Streptomyces coelicolor rnc (Ribonuclease 3)

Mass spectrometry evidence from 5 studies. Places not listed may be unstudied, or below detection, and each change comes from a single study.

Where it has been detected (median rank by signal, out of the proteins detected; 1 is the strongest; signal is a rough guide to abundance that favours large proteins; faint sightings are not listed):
cultured cells; #960 of 1900 (4 studies, 550 to 1300)

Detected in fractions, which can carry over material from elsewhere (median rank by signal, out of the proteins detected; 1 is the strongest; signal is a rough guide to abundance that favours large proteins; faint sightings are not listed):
cultured cells, 70S ribosome fraction; #110 of 390 (1 study)

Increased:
tetracycline (0.25 µg/ml, 2 h) vs untreated, in wild type [70S ribosome fractions from wild-type Streptomyces coelicolor A3(2) cells]: 1.7-fold (n=4)
atrA overexpression vs empty vector, both in scbA deletion strain, 27 h [Streptomyces coelicolor A3(2) scbA deletion strains grown on solid 79NG medium]: 1.8-fold (n=3)

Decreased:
65 h vs 33 h after inoculation (after vs before phosphate depletion) [mycelium of Streptomyces coelicolor M1152 from batch fermentations]: 1.5-fold (n=3)
strain 2H1I vs wild type [Streptomyces coelicolor colonies grown on SFM agar]: 1.6-fold (n=3)
wblC deletion vs wild type, both treated with tetracycline [70S ribosome fractions from Streptomyces coelicolor A3(2) wblC deletion mutant cells vs 70S ribosome fractions from wild-type Streptomyces coelicolor A3(2) cells]: 1.6-fold (n=4)